ATP6V1H, V-type proton ATPase subunit H, Sus scrofa

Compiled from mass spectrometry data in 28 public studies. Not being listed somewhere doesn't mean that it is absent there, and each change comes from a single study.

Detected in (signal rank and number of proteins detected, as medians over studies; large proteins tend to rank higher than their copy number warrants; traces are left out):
pituitary gland: #260 of 6400 (1 study)
kidney: #390 of 3300 (1 study)
retina: #180 of 630 (2 studies, 170 to 190)
caudate nucleus: #530 of 5100 (1 study)
cerebral cortex: #540 of 4600 (1 study)
adenohypophysis: #580 of 2600 (1 study)
pancreas: #1300 of 6500 (2 studies, 1300 to 1400)
sperm: #740 of 1700 (1 study)
sperm: #760 of 1800 (1 study)
cecum: #1300 of 3500 (1 study)
jejunum: #1300 of 3500 (1 study)
anterior pituitary cells: #1700 of 6400 (1 study)
distal colon: #1300 of 3200 (1 study)
artery: #1000 of 2100 (1 study)
IPEC-J2 cells: #1100 of 2000 (1 study)
oocytes: #970 of 1700 (1 study)
duodenum: #1500 of 3500 (1 study)
IPEC-J2 cells (Sus scrofa with Salmonella enterica): #1200 of 2100 (1 study)
pancreatic ductal organoids: #2400 of 8300 (1 study)
ileum: #1600 of 3300 (1 study)
heart left ventricle: #1700 of 3500 (1 study)
proximal colon: #1700 of 3500 (1 study)
endometrium: #2100 of 5100 (1 study)
right atrium: #2200 of 5200 (1 study)
liver: #2400 of 5600 (1 study)
peripheral blood mononuclear cells: #1700 of 2800 (1 study)
left atrium: #2300 of 5200 (1 study)
muscle satellite cells: #1600 of 2700 (1 study)
skeletal muscle: #1800 of 3000 (1 study)
stomach pylorus: #1800 of 3000 (1 study)
right ventricle: #2300 of 5000 (1 study)
left ventricle: #2300 of 5000 (1 study)
airway leukocytes: #1700 of 2400 (1 study)
lung: #2300 of 4600 (1 study)
lung lower lobe: #2000 of 3200 (1 study)
lung upper lobe: #2000 of 2900 (1 study)
longissimus dorsi muscle: #2700 of 5100 (1 study)
lung: #3500 of 6100 (1 study)